Canis lupus RPS26 40S ribosomal protein S26

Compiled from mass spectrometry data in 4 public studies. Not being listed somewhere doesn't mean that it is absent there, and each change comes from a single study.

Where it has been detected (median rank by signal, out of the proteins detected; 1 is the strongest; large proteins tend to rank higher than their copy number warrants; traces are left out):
  endothelial colony-forming cells  rank 730 of 7200 (1 study)
  MDCK cells (Canis lupus familiaris with Influenza A virus)  rank 760 of 1300 (1 study)
  SI-6 cells (Canis lupus familiaris with Influenza A virus)  rank 790 of 1300 (1 study)

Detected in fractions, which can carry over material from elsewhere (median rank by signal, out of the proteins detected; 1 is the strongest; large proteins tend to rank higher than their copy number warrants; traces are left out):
  dog uterine stromal cells, extracellular vesicles  rank 54 of 2200 (1 study)
  duodenum, mucus  rank 220 of 3300 (1 study)
  cecum, mucus  rank 220 of 2700 (1 study)
  ileum, mucus  rank 240 of 3100 (1 study)
  jejunum, mucus  rank 290 of 3500 (1 study)
  proximal colon, mucus  rank 390 of 3200 (1 study)
  distal colon, mucus  rank 440 of 3600 (1 study)